Title: Ferulic acid 4-sulfate

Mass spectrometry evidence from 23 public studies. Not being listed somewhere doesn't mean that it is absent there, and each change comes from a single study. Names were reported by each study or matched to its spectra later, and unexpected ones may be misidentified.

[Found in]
- blood plasma (Homo sapiens)  5 studies
- urine (Homo sapiens)  3 studies
- blood plasma (Mus musculus)  3 studies
- cecal contents (Mus musculus)  2 studies
- right ventricle (Rattus norvegicus)  2 studies
- clear cell renal cell carcinoma (Homo sapiens)  1 study
- kidney (Homo sapiens)  1 study
- cecal contents (Mus musculus with Clostridioides difficile)  1 study
- lung (Mus musculus)  1 study
- blood serum (Mus musculus)  1 study
- feces (Mus musculus)  1 study
- blood plasma (Mus musculus with Plasmodium chabaudi)  1 study
- cecum (Mus musculus with Escherichia coli)  1 study
- cecum (Mus musculus)  1 study
- heart (Mus musculus)  1 study
- colon mucosa (Mus musculus)  1 study
- proximal small intestine contents (Mus musculus)  1 study
- mid small intestine contents (Mus musculus)  1 study
- distal small intestine contents (Mus musculus)  1 study
- urine (Rattus norvegicus)  1 study
- blood plasma (Rattus norvegicus)  1 study

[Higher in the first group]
- amoxicillin vs vehicle [luminal contents of the cecum of C57BL/6 mice]: 290-fold (n=6)
- amoxicillin vs vehicle [luminal contents of the colon of C57BL/6 mice]: 67-fold (n=5)
- amoxicillin vs vehicle [luminal contents of the distal small intestine of C57BL/6 mice]: 3.1-fold (n=6)
- amoxicillin vs vehicle [luminal contents of the mid small intestine of C57BL/6 mice]: 3.4-fold (n=6)

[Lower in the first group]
- low-fiber purified diet vs chow, both with anti-PD-1 [serum of female C57BL/6J mice bearing subcutaneous tumors]: 14-fold (n=8)
- 30 h after C. difficile challenge vs before challenge [cecal content of cefoperazone-treated adult C57BL/6 mice]: 4.5-fold (n=7)